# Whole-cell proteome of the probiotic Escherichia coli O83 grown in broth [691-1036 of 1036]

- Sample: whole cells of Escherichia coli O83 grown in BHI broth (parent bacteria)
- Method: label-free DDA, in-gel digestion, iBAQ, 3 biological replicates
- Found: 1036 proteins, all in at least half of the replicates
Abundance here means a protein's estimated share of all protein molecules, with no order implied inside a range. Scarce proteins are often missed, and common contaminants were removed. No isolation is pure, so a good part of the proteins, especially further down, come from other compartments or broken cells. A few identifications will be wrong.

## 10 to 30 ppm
- A0A6D2W6C1
- A0A6D2XWA2
- Multidrug efflux pump subunit AcrA (acrA)
- Glutamate-pyruvate aminotransferase AlaA (alaA)
- Glutamate-pyruvate aminotransferase AlaC (alaC)
- Alanine racemase, biosynthetic (alr)
- Class B acid phosphatase (aphA)
- Phytase AppA (appA)
- Acetylornithine deacetylase (argE)
- Argininosuccinate lyase (argH)
- Bifunctional polymyxin resistance protein ArnA (arnA)
- 3-dehydroquinate dehydratase (aroD)
- Aspartate--ammonia ligase (asnA)
- Asparagine synthetase B [glutamine-hydrolyzing] (asnB)
- Valine--pyruvate aminotransferase (avtA)
- Outer membrane protein assembly factor BamA (bamA)
- Outer membrane protein assembly factor BamE (bamE)
- Vitamin B12 transporter BtuB (btuB)
- Curved DNA-binding protein (cbpA)
- Chemotaxis protein CheY (cheY)
- ATP-dependent Clp protease ATP-binding subunit ClpA (clpA)
- NAD-dependent protein deacylase (cobB)
- 2',3'-cyclic-nucleotide 2'-phosphodiesterase/3'-nucleotidase (cpdB)
- Cytochrome bo(3) ubiquinol oxidase subunit 2 (cyoA)
- HTH-type transcriptional regulator CysB (cysB)
- Cell division protein DamX (damX)
- Diaminopimelate epimerase (dapF)
- PEP-dependent dihydroxyacetone kinase, dihydroxyacetone-binding subunit DhaK (dhaK)
- DnaA initiator-associating protein DiaA (diaA)
- Outer membrane lipoprotein DolP (dolP)
- Iron uptake system component EfeO (efeO)
- Probable GTP-binding protein EngB (engB)
- Isochorismate synthase EntC (entC)
- Protein FdhE (fdhE)
- Fe(2+) transporter FeoB (feoB)
- Signal recognition particle protein (ffh)
- Hydroxamate siderophore receptor FhuE (fhuE)
- Flavodoxin/ferredoxin--NADP reductase (fpr)
- Fumarate reductase subunit C (frdC)
- Transcriptional repressor FrmR (frmR)
- PTS system fructose-specific EIIB'BC component (fruA)
- Cell division protein FtsZ (ftsZ)
- Lactaldehyde reductase (fucO)
- Fumarate hydratase class I, aerobic (fumA)
- Succinate-semialdehyde dehydrogenase [NADP(+)] GabD (gabD)
- Galactokinase (galK)
- Galactose-1-phosphate uridylyltransferase (galT)
- Glucokinase (glk)
- Transcriptional regulatory protein GlrR (glrR)
- Glutamate/aspartate import solute-binding protein (gltI)
- Guanylate kinase (gmk)
- Phosphoglycolate phosphatase (gph)
- Guanosine-5'-triphosphate,3'-diphosphate pyrophosphatase (gppA)
- Arabinose 5-phosphate isomerase GutQ (gutQ)
- Hydroxylamine reductase (hcp)
- Porphobilinogen deaminase (hemC)
- Modulator of FtsH protease HflC (hflC)
- Modulator of FtsH protease HflK (hflK)
- Imidazole glycerol phosphate synthase subunit HisF (hisF)
- Imidazole glycerol phosphate synthase subunit HisH (hisH)
- Hexitol phosphatase B (hxpB)
- Hydrogenase-1 large chain (hyaB)
- Hydrogenase-2 large chain (hybC)
- Translation initiation factor IF-2 (infB)
- 2-C-methyl-D-erythritol 4-phosphate cytidylyltransferase (ispD)
- Potassium binding protein Kbp (kbp)
- 2-dehydro-3-deoxygluconokinase (kdgK)
- 3-deoxy-manno-octulosonate cytidylyltransferase (kdsB)
- LexA repressor (lexA)
- Fructokinase (mak)
- Methionine aminopeptidase (map)
- Glucans biosynthesis protein D (mdoD)
- Met repressor (metJ)
- tRNA-2-methylthio-N(6)-dimethylallyladenosine synthase (miaB)
- Septum site-determining protein MinD (minD)
- Intermembrane phospholipid transport system binding protein MlaD (mlaD)
- Molybdopterin synthase catalytic subunit (moaE)
- Molybdopterin molybdenumtransferase (moeA)
- Transcriptional repressor MprA (mprA)
- Transcriptional regulator MraZ (mraZ)
- Cell shape-determining protein MreB (mreB)
- Small-conductance mechanosensitive channel (mscS)
- Free methionine-R-sulfoxide reductase (msrC)
- 5'-methylthioadenosine/S-adenosylhomocysteine nucleosidase (mtnN)
- Chromosome partition protein MukE (mukE)
- UDP-N-acetylmuramoylalanine--D-glutamate ligase (murD)
- Periplasmic nitrate reductase (napA)
- Nitrate/nitrite response regulator protein NarL (narL)
- Nucleoside diphosphate kinase (ndk)
- N-ethylmaleimide reductase (nemA)
- Endonuclease 4 (nfo)
- ADP-ribose pyrophosphatase (nudF)
- NADH-quinone oxidoreductase subunit B (nuoB)
- Nucleoside permease NupC (nupC)
- Pyridoxine/pyridoxamine 5'-phosphate oxidase (pdxH)
- Polyphosphate kinase (ppk)
- Pyrimidine/purine nucleotide 5'-monophosphate nucleosidase (ppnN)
- Phosphoenolpyruvate synthase (ppsA)
- N5-carboxyaminoimidazole ribonucleotide synthase (purK)
- Phosphoribosylformylglycinamidine synthase (purL)
- 5-oxoprolinase subunit C (pxpC)
- S-adenosylmethionine:tRNA ribosyltransferase-isomerase (queA)
- 7-carboxy-7-deazaguanine synthase (queE)
- UPF0125 protein RatB (ratB)
- D-ribose pyranase (rbsD)
- Ribokinase (rbsK)
- Outer membrane lipoprotein RcsF (rcsF)
- Protein RecA (recA)
- Ribosomal protein uS12 methylthiotransferase RimO (rimO)
- Ribosomal RNA large subunit methyltransferase J (rlmJ)
- Endolytic peptidoglycan transglycosylase RlpA (rlpA)
- Ribonuclease I (rna)
- Ribonuclease R (rnr)
- Cytoskeleton protein RodZ (rodZ)
- Ribosomal silencing factor RsfS (rsfS)
- Ribosomal RNA small subunit methyltransferase H (rsmH)
- Ribosomal small subunit pseudouridine synthase A (rsuA)
- L-serine dehydratase 1 (sdaA)
- Protein translocase subunit SecY (secY)
- SsrA-binding protein (smpB)
- Superoxide dismutase [Cu-Zn] (sodC)
- Sec-independent protein translocase protein TatA (tatA)
- L-cystine transporter TcyP (tcyP)
- Acyl-CoA thioesterase 2 (tesB)
- Thymidylate synthase (thyA)
- tRNA pseudouridine synthase A (truA)
- Universal stress protein F (uspF)
- UvrABC system protein B (uvrB)
- Lipopolysaccharide heptosyltransferase 1 (waaC)
- Lipopolysaccharide heptosyltransferase 2 (waaF)
- UDP-N-acetylglucosamine 2-epimerase (wecB)
- Omega-amidase YafV (yafV)
- Inner membrane protein YagU (yagU)
- Cys-tRNA(Pro)/Cys-tRNA(Cys) deacylase YbaK (ybaK)
- UPF0434 protein YcaR (ycaR)
- Chaperone protein YcdY (ycdY)
- Putative oxidoreductase YceM (yceM)
- Oxaloacetate tautomerase YcgM (ycgM)
- Ribosome-binding ATPase YchF (ychF)
- Uncharacterized protein YcjY (ycjY)
- Uncharacterized fimbrial-like protein YdeQ (ydeQ)
- Uncharacterized oxidoreductase YdgJ (ydgJ)
- Oxidoreductase YdhF (ydhF)
- Glycine betaine-binding protein YehZ (yehZ)
- Protein YffB (yffB)
- Ancillary SecYEG translocon subunit (yfgM)
- Uncharacterized lipoprotein YgdI (ygdI)
- tRNA-modifying protein YgfZ (ygfZ)
- Uncharacterized protein YggN (yggN)
- Protein/nucleic acid deglycase 2 (yhbO)
- Uncharacterized protein YheO (yheO)
- Membrane protein insertase YidC (yidC)
- Protein YiiM (yiiM)
- Uncharacterized protein YjjI (yjjI)
- Probable L,D-transpeptidase YnhG (ynhG)
- Probable ketoamine kinase YniA (yniA)
- Thiosulfate sulfurtransferase YnjE (ynjE)
- Zinc uptake regulation protein (zur)

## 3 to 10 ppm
- Acetyl-coenzyme A carboxylase carboxyl transferase subunit alpha (accA)
- Acetyl-coenzyme A carboxylase carboxyl transferase subunit beta (accD)
- Adenosine deaminase (add)
- Putative aga operon transcriptional repressor (agaR)
- HTH-type transcriptional repressor AllR (allR)
- 1,6-anhydro-N-acetylmuramyl-L-alanine amidase AmpD (ampD)
- Bis(5'-nucleosyl)-tetraphosphatase [symmetrical] (apaH)
- Acetylornithine/succinyldiaminopimelate aminotransferase (argD)
- HTH-type transcriptional regulator ArgP (argP)
- Succinylornithine transaminase (astC)
- Outer membrane protein assembly factor BamB (bamB)
- ATP-dependent dethiobiotin synthetase BioD 2 (bioD2)
- Bifunctional ligase/repressor BirA (birA)
- Cadaverine/lysine antiporter (cadB)
- Cytidylate kinase (cmk)
- tRNA U34 carboxymethyltransferase (cmoB)
- Siroheme synthase (cysG)
- Sulfate adenylyltransferase subunit 1 (cysN)
- D-alanyl-D-alanine carboxypeptidase DacA (dacA)
- Quinone-dependent D-lactate dehydrogenase (dld)
- Dimethyl sulfoxide reductase DmsA (dmsA)
- Anaerobic dimethyl sulfoxide reductase chain B (dmsB)
- Chaperone protein DnaJ (dnaJ)
- D-aminoacyl-tRNA deacylase (dtd)
- tRNA-dihydrouridine(20/20a) synthase (dusA)
- Phosphogluconate dehydratase (edd)
- D-erythrose-4-phosphate dehydrogenase (epd)
- Energy-dependent translational throttle protein EttA (ettA)
- Formate dehydrogenase H (fdhF)
- NAD(P)H-flavin reductase (fre)
- S-formylglutathione hydrolase FrmB (frmB)
- Esterase FrsA (frsA)
- 1-phosphofructokinase (fruK)
- Cell division protein FtsP (ftsP)
- PTS system galactitol-specific EIIC component (gatC)
- D-tagatose-1,6-bisphosphate aldolase subunit GatZ (gatZ)
- Glycogen debranching enzyme (glgX)
- Glutamine transport ATP-binding protein GlnQ (glnQ)
- Glutamate synthase [NADPH] small chain (gltD)
- Glutaredoxin 2 (grxB)
- GMP reductase (guaC)
- Protein HemY (hemY)
- Flavohemoprotein (hmp)
- Hydrogenase 2 maturation protease (hybD)
- Formate hydrogenlyase subunit 5 (hycE)
- Formate hydrogenlyase subunit 7 (hycG/hyfI)
- Carbamoyl dehydratase HypE (hypE)
- L-threonine dehydratase biosynthetic IlvA (ilvA)
- Maltodextrin phosphorylase (malP)
- Multidrug resistance protein MdtE (mdtE)
- 2-succinyl-5-enolpyruvyl-6-hydroxy-3-cyclohexene-1-carboxylate synthase (menD)
- Peptidoglycan L,D-endopeptidase MepK (mepK)
- Cystathionine beta-lyase MetC (metC)
- Transcription-repair-coupling factor (mfd)
- Cell division topological specificity factor (minE)
- Iron-sulfur cluster carrier protein (mrp)
- N-acetyl-D-glucosamine kinase (nagK)
- Type II NADH:quinone oxidoreductase (ndh)
- Arylamine N-acetyltransferase (nhoA)
- Lipoprotein 28 (nlpA)
- Bifunctional NAD(P)H-hydrate repair enzyme Nnr (nnr)
- Ribonucleoside-diphosphate reductase 1 subunit alpha (nrdA)
- Anaerobic ribonucleoside-triphosphate reductase (nrdD)
- Phosphatase NudJ (nudJ)
- NADH-quinone oxidoreductase subunit I (nuoI)
- Outer membrane porin N (ompN)
- 4-hydroxythreonine-4-phosphate dehydrogenase (pdxA)
- DNA polymerase I (polA)
- Probable zinc protease PqqL (pqqL)
- Tail-specific protease (prc)
- NAD-dependent dihydropyrimidine dehydrogenase subunit PreA (preA)
- NAD-dependent dihydropyrimidine dehydrogenase subunit PreT (preT)
- Peptide chain release factor RF3 (prfC)
- Ribosomal protein uL3 glutamine methyltransferase (prmB)
- Proline/betaine transporter (proP)
- CDP-diacylglycerol--serine O-phosphatidyltransferase PssA (pssA)
- Protease 3 (ptrA)
- PTS system glucose-specific EIICB component (ptsG)
- Adenylosuccinate lyase (purB)
- Phosphoribosylamine--glycine ligase (purD)
- Amidophosphoribosyltransferase (purF)
- Dihydroorotate dehydrogenase (quinone) (pyrD)
- RNase adapter protein RapZ (rapZ)
- GTP pyrophosphokinase (relA)
- ATP-dependent RNA helicase RhlB (rhlB)
- Pyrimidine-specific ribonucleoside hydrolase RihA (rihA)
- 23S rRNA (guanosine-2'-O-)-methyltransferase RlmB (rlmB)
- Ribosomal RNA large subunit methyltransferase K/L (rlmL)
- Ribonuclease 3 (rnc)
- Ribonuclease P protein component (rnpA)
- Ribosomal protein uL16 3-hydroxylase (roxA)
- RNA pyrophosphohydrolase (rppH)
- Sulfate-binding protein (sbp)
- Succinate dehydrogenase flavoprotein subunit (sdhA)
- Protein translocase subunit SecA (secA)
- Selenocysteine-specific elongation factor (selB)
- Iron-sulfur cluster assembly protein SufD (sufD)
- Methyl-accepting chemotaxis protein II (tar/tsr)
- Thioesterase 1/protease 1/lysophospholipase L1 (tesA)
- Homoserine kinase (thrB)
- DNA topoisomerase 1 (topA)
- Trehalose-6-phosphate hydrolase (treC)
- tRNA/tmRNA (uracil-C(5))-methyltransferase (trmA)
- Protein TusC (tusC)
- Mannonate dehydratase (uxuA)
- ECA polysaccharide chain length modulation protein (wzzE)
- Sugar phosphatase YbiV (ybiV)
- Uncharacterized lipoprotein YbjP (ybjP)
- Uncharacterized protein YcbX (ycbX)
- Uncharacterized Nudix hydrolase YfcD (yfcD)
- Uncharacterized protein YfgD (yfgD)
- Uncharacterized tRNA/rRNA methyltransferase YfiF (yfiF)
- Putative acid--amine ligase YgiC (ygiC)
- Probable deoxycholate-binding periplasmic protein YgiS (ygiS)
- dTTP/UTP pyrophosphatase (yhdE)
- Uncharacterized protein YiaF (yiaF)
- 5-amino-6-(5-phospho-D-ribitylamino)uracil phosphatase YigB (yigB)
- Uncharacterized protein YiiQ (yiiQ)
- Sel1-repeat-containing protein YjcO (yjcO)
- Putative dehydratase subunit YjiM (yjiM)
- Uncharacterized metal-dependent hydrolase YjjV (yjjV)
- Uncharacterized protein YkgE (ykgE)
- Uncharacterized oxidoreductase YohF (yohF)
- Uncharacterized protein YpfJ (ypfJ)
- UPF0301 protein YqgE (yqgE)
- NADPH-dependent ferric-chelate reductase (yqjH)
- Cell division protein ZapA (zapA)
- Z-ring associated protein G (zapG)
- Metal-binding protein ZinT (zinT)

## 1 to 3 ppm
- Multidrug efflux pump subunit AcrB (acrB)
- Lactaldehyde dehydrogenase (aldA)
- D-allose-binding periplasmic protein (alsB)
- Beta-lactamase (ampC)
- Cytoplasmic alpha-amylase (amyA)
- Chorismate synthase (aroC)
- Cellulose synthase operon protein C (bcsC)
- Multifunctional CCA protein (cca)
- Cyclopropane-fatty-acyl-phospholipid synthase (cfa)
- ATP-dependent RNA helicase DeaD (deaD)
- PEP-dependent dihydroxyacetone kinase, phosphoryl donor subunit DhaM (dhaM)
- Formate dehydrogenase, nitrate-inducible, major subunit (fdnG)
- Cell division protein FtsX (ftsX)
- 1,4-alpha-glucan branching enzyme GlgB (glgB)
- Bifunctional protein GlmU (glmU)
- Fructose-1,6-bisphosphatase 1 class 2 (glpX)
- Glutathione S-transferase GstB (gstB)
- NADH oxidoreductase HCR (hcr)
- Protein HemX (hemX)
- Lipopolysaccharide export system ATP-binding protein LptB (lptB)
- LPS-assembly protein LptD (lptD)
- Lysine-sensitive aspartokinase 3 (lysC)
- Cystathionine gamma-synthase (metB)
- tRNA-specific 2-thiouridylase MnmA (mnmA)
- tRNA uridine 5-carboxymethylaminomethyl modification enzyme MnmG (mnmG)
- Cyclic pyranopterin monophosphate synthase (moaC)
- G/U mismatch-specific DNA glycosylase (mug)
- UDP-N-acetylmuramoyl-tripeptide--D-alanyl-D-alanine ligase (murF)
- Lipoprotein NlpE (nlpE)
- Ribonucleoside-diphosphate reductase 1 subunit beta (nrdB)
- NAD(P) transhydrogenase subunit alpha (pntA)
- Peptide chain release factor RF1 (prfA)
- Probable phosphoribulokinase (prkB)
- Glutamate 5-kinase (proB)
- Phosphatidylserine decarboxylase proenzyme (psd)
- RNA polymerase-associated protein RapA (rapA)
- Truncated inactive ribonuclease PH (rph)
- Ribosomal RNA small subunit methyltransferase A (rsmA)
- ATP-dependent RNA helicase SrmB (srmB)
- Soluble pyridine nucleotide transhydrogenase (sthA)
- Threonylcarbamoyl-AMP synthase (tsaC)
- 3-octaprenyl-4-hydroxybenzoate carboxy-lyase (ubiD)
- Uncharacterized protein YbaE (ybaE)
- UPF0194 membrane protein YbhG (ybhG)
- Uncharacterized protein YddB (yddB)
- Protein YdgA (ydgA)
- Luciferase-like monooxygenase (yhbW)
- Protein YhjJ (yhjJ)

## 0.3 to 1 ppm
- Biotin sulfoxide reductase (bisC)
- Deoxyguanosinetriphosphate triphosphohydrolase (dgt)
- Deferrochelatase (efeB)
- Fatty acid metabolism regulator protein (fadR)
- Catecholate siderophore receptor Fiu (fiu)
- LPS-assembly lipoprotein LptE (lptE)
- Glycerol-3-phosphate acyltransferase (plsB)
- Ribonuclease G (rng)
- Nus factor SuhB (suhB)
- Ubiquinone/menaquinone biosynthesis C-methyltransferase UbiE (ubiE)
- Protein YhgF (yhgF)